Equus caballus Serine/threonine-protein phosphatase (PPP2CA) [A0A9L0STS1]

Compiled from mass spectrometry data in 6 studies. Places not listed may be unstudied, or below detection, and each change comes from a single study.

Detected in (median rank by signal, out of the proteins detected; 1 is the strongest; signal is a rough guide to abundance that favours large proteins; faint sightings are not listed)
myofibroblasts: no. 500 of 3200 (1 study)
articular cartilage: no. 560 of 3000 (1 study)
endometrium: no. 500 of 2000 (1 study)
superficial digital flexor tendon: no. 760 of 4600 (1 study)
deep digital flexor tendon: no. 760 of 3900 (1 study)
common digital extensor tendon: no. 760 of 3800 (1 study)
left atrium: no. 1500 of 2800 (2 studies, 1300 to 1700)
right atrium: no. 1700 of 3000 (1 study)
left ventricle: no. 1600 of 2700 (1 study)